dia – Protein diaphanous, Drosophila melanogaster

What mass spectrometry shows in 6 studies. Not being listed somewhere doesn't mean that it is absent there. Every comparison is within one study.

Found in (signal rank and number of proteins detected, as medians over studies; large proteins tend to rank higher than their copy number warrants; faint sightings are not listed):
  S2R+ cells: #1400 of 4200 (1 study)
  midgut: #1200 of 2400 (1 study)
  prepupa: #2200 of 6900 (1 study)
  larva: #2800 of 5100 (2 studies, 2400 to 3300)
  testis: #3600 of 5700 (1 study)

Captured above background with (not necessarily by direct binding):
  MIM-Emerald pull-down vs yw control pull-down, in anti-GFP pull-downs from salivary glands of third instar Drosophila melanogaster larvae: 3.6-fold (n=4)